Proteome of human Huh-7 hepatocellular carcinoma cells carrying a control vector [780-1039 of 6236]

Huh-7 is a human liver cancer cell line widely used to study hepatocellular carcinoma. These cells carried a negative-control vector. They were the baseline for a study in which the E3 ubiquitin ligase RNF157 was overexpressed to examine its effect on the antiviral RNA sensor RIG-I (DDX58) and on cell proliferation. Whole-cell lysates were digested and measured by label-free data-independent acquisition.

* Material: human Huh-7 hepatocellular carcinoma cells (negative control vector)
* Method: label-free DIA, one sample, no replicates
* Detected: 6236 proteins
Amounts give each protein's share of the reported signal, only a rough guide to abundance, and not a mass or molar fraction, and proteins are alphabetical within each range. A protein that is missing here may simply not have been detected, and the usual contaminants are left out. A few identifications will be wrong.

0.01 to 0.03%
gene	description
ABCF1	ATP-binding cassette sub-family F member 1
ABCF2	ATP-binding cassette sub-family F member 2
ACAT1	Acetyl-CoA acetyltransferase, mitochondrial
ACOT7	Cytosolic acyl coenzyme A thioester hydrolase
ACSL3	Fatty acid CoA ligase Acsl3
ACTA2/ACTG2	Actin, aortic smooth muscle
ADRM1	Proteasomal ubiquitin receptor ADRM1
AHNAK2	Protein AHNAK2
AHSA1	Activator of 90 kDa heat shock protein ATPase homolog 1
AIFM1	Apoptosis-inducing factor 1, mitochondrial
AK4	Adenylate kinase 4, mitochondrial
ALDH2	Aldehyde dehydrogenase, mitochondrial
ANXA6	Annexin A6
APOO	MICOS complex subunit MIC26
ARCN1	Coatomer subunit delta
ARPC3	Actin-related protein 2/3 complex subunit 3
ARPC5	Actin-related protein 2/3 complex subunit 5
ASNS	Asparagine synthetase [glutamine-hydrolyzing]
ATP1B3	Sodium/potassium-transporting ATPase subunit beta-3
ATP5PB	ATP synthase peripheral stalk subunit b, mitochondrial
ATP5PD	ATP synthase peripheral stalk subunit d, mitochondrial
ATP5PF	ATP synthase peripheral stalk subunit F6, mitochondrial
ATP6V1B2	V-type proton ATPase subunit B, brain isoform
BCLAF1	Bcl-2-associated transcription factor 1
BOP1	Ribosome biogenesis protein BOP1
BST2	Bone marrow stromal antigen 2
BZW1	eIF5-mimic protein 2
CBX5	Chromobox protein homolog 5
CCAR1	Cell division cycle and apoptosis regulator protein 1
CCDC124	Coiled-coil domain-containing protein 124
CD151	CD151 antigen
CHORDC1	Cysteine and histidine-rich domain-containing protein 1
CLTB	Clathrin light chain B
CMBL	Carboxymethylenebutenolidase homolog
COPG1	Coatomer subunit gamma-1
CORO1C	Coronin-1C
COX5A	Cytochrome c oxidase subunit 5A, mitochondrial
COX6B1	Cytochrome c oxidase subunit 6B1
CPNE1	Copine-1
CTPS1	CTP synthase 1
DARS2	Aspartate--tRNA ligase, mitochondrial
DBN1	Drebrin
DCTPP1	dCTP pyrophosphatase 1
DDX18	ATP-dependent RNA helicase DDX18
DDX19A	ATP-dependent RNA helicase DDX19A
DDX27	Probable ATP-dependent RNA helicase DDX27
DDX46	Probable ATP-dependent RNA helicase DDX46
DDX6	Probable ATP-dependent RNA helicase DDX6
DENR	Density-regulated protein
DHCR24	Delta(24)-sterol reductase
DHCR7	7-dehydrocholesterol reductase
DKC1	H/ACA ribonucleoprotein complex subunit DKC1
DNAJB1	DnaJ homolog subfamily B member 1
DNAJC7	DnaJ homolog subfamily C member 7
DNAJC8	DnaJ homolog subfamily C member 8
DNM1L	Dynamin-1-like protein
DPY30	Protein dpy-30 homolog
DSG2	Desmoglein-2
DSP	Desmoplakin
DTYMK	Thymidylate kinase
DYNC1I2	Cytoplasmic dynein 1 intermediate chain 2
DYNC1LI1	Cytoplasmic dynein 1 light intermediate chain 1
EDF1	Endothelial differentiation-related factor 1
EFHD2	EF-hand domain-containing protein D2
EIF3E	Eukaryotic translation initiation factor 3 subunit E
EIF3I	Eukaryotic translation initiation factor 3 subunit I
EIF3L	Eukaryotic translation initiation factor 3 subunit L
EIF4E	Eukaryotic translation initiation factor 4E
EIF4G2	Eukaryotic translation initiation factor 4 gamma 2
EIF5	Eukaryotic translation initiation factor 5
EPHX1	Epoxide hydrolase 1
ERLIN2	Erlin-2
ESD	S-formylglutathione hydrolase
ETFA	Electron transfer flavoprotein subunit alpha, mitochondrial
FAM50A	Protein FAM50A
FERMT2	Fermitin family homolog 2
FKBP1A	Peptidyl-prolyl cis-trans isomerase FKBP1A
FLOT1	Flotillin-1
FLYWCH2	FLYWCH family member 2
FXR2	RNA-binding protein FXR2
GABARAPL1	Gamma-aminobutyric acid receptor-associated protein-like 1
GDI1	Rab GDP dissociation inhibitor alpha
GET3	ATPase GET3
GGCT	Gamma-glutamylcyclotransferase
GIPC1	PDZ domain-containing protein GIPC1
GLOD4	Glyoxalase domain-containing protein 4
GLS	Glutaminase kidney isoform, mitochondrial
GNL3	Guanine nucleotide-binding protein-like 3
GPKOW	G-patch domain and KOW motifs-containing protein
GTF2I	General transcription factor II-I
GTPBP4	GTP-binding protein 4
HAT1	Histone acetyltransferase type B catalytic subunit
HEBP1	Heme-binding protein 1
HK1	Hexokinase-1
HNRNPF	Heterogeneous nuclear ribonucleoprotein F
HNRNPH2	Heterogeneous nuclear ribonucleoprotein H2
HSD17B4	Peroxisomal multifunctional enzyme type 2
HSPB8	Heat shock protein beta-8
IGF2BP1	Insulin-like growth factor 2 mRNA-binding protein 1
IGF2BP3	Insulin-like growth factor 2 mRNA-binding protein 3
ITGA3	Integrin alpha-3
ITGA5	Integrin alpha-5
JPT1	Jupiter microtubule associated homolog 1
JPT2	Jupiter microtubule associated homolog 2
JUP	Junction plakoglobin
KIF5B	Kinesin-1 heavy chain
LAMP1	Lysosome-associated membrane glycoprotein 1
LANCL1	Glutathione S-transferase LANCL1
LAP3	Cytosol aminopeptidase
LARP1	La-related protein 1
LARS1	Leucine--tRNA ligase, cytoplasmic
LMNB2	Lamin-B2
LMO7	LIM domain only protein 7
LPCAT1	Lysophosphatidylcholine acyltransferase 1
LSM12	Protein LSM12
MBOAT7	Membrane-bound acylglycerophosphatidylinositol O-acyltransferase MBOAT7
MCAM	Cell surface glycoprotein MUC18
MCM2	DNA replication licensing factor MCM2
MCM3	DNA replication licensing factor MCM3
MCTS1	Malignant T-cell-amplified sequence 1
MED24	Mediator of RNA polymerase II transcription subunit 24
METAP2	Methionine aminopeptidase 2
MSH6	DNA mismatch repair protein Msh6
MTDH	Protein LYRIC
MTREX	Exosome RNA helicase MTR4
MYBBP1A	Myb-binding protein 1A
NAA15	N-alpha-acetyltransferase 15, NatA auxiliary subunit
NAPRT	Nicotinate phosphoribosyltransferase
NAXE	NAD(P)H-hydrate epimerase
NDRG1	Protein NDRG1
NDUFS1	NADH-ubiquinone oxidoreductase 75 kDa subunit, mitochondrial
NDUFS2	NADH dehydrogenase [ubiquinone] iron-sulfur protein 2, mitochondrial
NDUFS7	NADH dehydrogenase [ubiquinone] iron-sulfur protein 7, mitochondrial
NDUFV2	NADH dehydrogenase [ubiquinone] flavoprotein 2, mitochondrial
NHERF1	Na(+)/H(+) exchange regulatory cofactor NHE-RF1
NIBAN2	Protein Niban 2
NOP2	28S rRNA (cytosine(4447)-C(5))-methyltransferase
NUDT5	ADP-sugar pyrophosphatase
OTULIN	Ubiquitin thioesterase otulin
PACSIN3	Protein kinase C and casein kinase substrate in neurons protein 3
PAFAH1B2	Platelet-activating factor acetylhydrolase IB subunit alpha2
PAFAH1B3	Platelet-activating factor acetylhydrolase IB subunit alpha1
PCMT1	Protein-L-isoaspartate(D-aspartate) O-methyltransferase
PDLIM1	PDZ and LIM domain protein 1
PDLIM7	PDZ and LIM domain protein 7
PFN2	Profilin-2
PGRMC1	Membrane-associated progesterone receptor component 1
PIR	Pirin
PMPCA	Mitochondrial-processing peptidase subunit alpha
PMPCB	Mitochondrial-processing peptidase subunit beta
PPIF	Peptidyl-prolyl cis-trans isomerase F, mitochondrial
PPM1G	Protein phosphatase 1G
PPP2R2A	Serine/threonine-protein phosphatase 2A 55 kDa regulatory subunit B alpha isoform
PRAF2	PRA1 family protein 2
PRPF40A	Pre-mRNA-processing factor 40 homolog A
PRPF8	Pre-mRNA-processing-splicing factor 8
PRRC2C	Protein PRRC2C
PSIP1	PC4 and SFRS1-interacting protein
PSMB3	Proteasome subunit beta type-3
PSMC3	26S proteasome regulatory subunit 6A
PSMD11	26S proteasome non-ATPase regulatory subunit 11
PSMD12	26S proteasome non-ATPase regulatory subunit 12
PSMD6	26S proteasome non-ATPase regulatory subunit 6
PSMD7	26S proteasome non-ATPase regulatory subunit 7
PSME1	Proteasome activator complex subunit 1
PSME2	Proteasome activator complex subunit 2
PSPH	Phosphoserine phosphatase
PTBP3	Polypyrimidine tract-binding protein 3
PTGR1	Prostaglandin reductase 1
PUF60	Poly(U)-binding-splicing factor PUF60
PYCR2	Pyrroline-5-carboxylate reductase 2
PYGL	Glycogen phosphorylase, liver form
RAB10	Ras-related protein Rab-10
RANBP2	E3 SUMO-protein ligase RanBP2
RANGAP1	Ran GTPase-activating protein 1
RBM12	RNA-binding protein 12
RFC2	Replication factor C subunit 2
RMDN3	Regulator of microtubule dynamics protein 3
RPS20	Small ribosomal subunit protein uS10
RPS6KA3	Ribosomal protein S6 kinase alpha-3
RTCB	RNA-splicing ligase RtcB homolog
RTN3	Reticulon-3
SAE1	SUMO-activating enzyme subunit 1
SAP18	Histone deacetylase complex subunit SAP18
SCARB2	Lysosome membrane protein 2
SCCPDH	Saccharopine dehydrogenase-like oxidoreductase
SEC23A	Protein transport protein Sec23A
SEC23B	Protein transport protein Sec23B
SEC31A	Protein transport protein Sec31A
SEPTIN11	Septin-11
SF3A1	Splicing factor 3A subunit 1
SF3A2	Splicing factor 3A subunit 2
SF3A3	Splicing factor 3A subunit 3
SF3B1	Splicing factor 3B subunit 1
SH3BGRL	Adapter SH3BGRL
SLC25A13	Electrogenic aspartate/glutamate antiporter SLC25A13, mitochondrial
SLC25A24	Mitochondrial adenyl nucleotide antiporter SLC25A24
SLC2A1	Solute carrier family 2, facilitated glucose transporter member 1
SLIRP	SRA stem-loop-interacting RNA-binding protein, mitochondrial
SMARCC1	SWI/SNF complex subunit SMARCC1
SMC1A	Structural maintenance of chromosomes protein 1A
SMC3	Structural maintenance of chromosomes protein 3
SMC4	Structural maintenance of chromosomes protein 4
SMU1	WD40 repeat-containing protein SMU1
SNRNP40	U5 small nuclear ribonucleoprotein 40 kDa protein
SNRNP70	U1 small nuclear ribonucleoprotein 70 kDa
SNRPC	U1 small nuclear ribonucleoprotein C
SNX3	Sorting nexin-3
SOD2	Superoxide dismutase [Mn], mitochondrial
SPCS2	Signal peptidase complex subunit 2
SRI	Sorcin
SRP72	Signal recognition particle subunit SRP72
SRPRB	Signal recognition particle receptor subunit beta
SRSF11	Serine/arginine-rich splicing factor 11
SRSF2	Serine/arginine-rich splicing factor 2
SRSF9	Serine/arginine-rich splicing factor 9
STOML2	Stomatin-like protein 2, mitochondrial
STRAP	Serine-threonine kinase receptor-associated protein
STT3B	Dolichyl-diphosphooligosaccharide--protein glycosyltransferase subunit STT3B
SUMO1	Small ubiquitin-related modifier 1
SWAP70	Switch-associated protein 70
TBCB	Tubulin-folding cofactor B
TCERG1	Transcription elongation regulator 1
TCOF1	Treacle protein
TIMM44	Mitochondrial import inner membrane translocase subunit TIM44
TIPRL	TIP41-like protein
TLN1	Talin-1
TM9SF2	Transmembrane 9 superfamily member 2
TMCO1	Calcium load-activated calcium channel
TMEM109	Voltage-gated monoatomic cation channel TMEM109
TMEM33	Transmembrane protein 33
TMEM43	Transmembrane protein 43
TMX1	Thioredoxin-related transmembrane protein 1
TNPO2	Transportin-2
TNS1	Tensin-1
TOMM34	Mitochondrial import receptor subunit TOM34
TOMM40	Mitochondrial import receptor subunit TOM40 homolog
TOMM70	Mitochondrial import receptor subunit TOM70
TOP2B	DNA topoisomerase 2-beta
TOR1AIP1	Torsin-1A-interacting protein 1
TPP2	Tripeptidyl-peptidase 2
TRIM25	E3 ubiquitin/ISG15 ligase TRIM25
TRIP6	Thyroid receptor-interacting protein 6
TRMT10C	tRNA methyltransferase 10 homolog C
TSPO	Translocator protein
TYMP	Thymidine phosphorylase
TYMS	Thymidylate synthase
U2AF1	Splicing factor U2AF 35 kDa subunit
U2SURP	U2 snRNP-associated SURP motif-containing protein
UBE2I	SUMO-conjugating enzyme UBC9
UCHL3	Ubiquitin carboxyl-terminal hydrolase isozyme L3
UQCRB	Cytochrome b-c1 complex subunit 7
USP5	Ubiquitin carboxyl-terminal hydrolase 5
VDAC3	Non-selective voltage-gated ion channel VDAC3
VKORC1	Vitamin K epoxide reductase complex subunit 1
WDR18	WD repeat-containing protein 18
XPOT	Exportin-T
YTHDF3	YTH domain-containing family protein 3
ZC3HAV1	Zinc finger CCCH-type antiviral protein 1
ZRANB2	Zinc finger Ran-binding domain-containing protein 2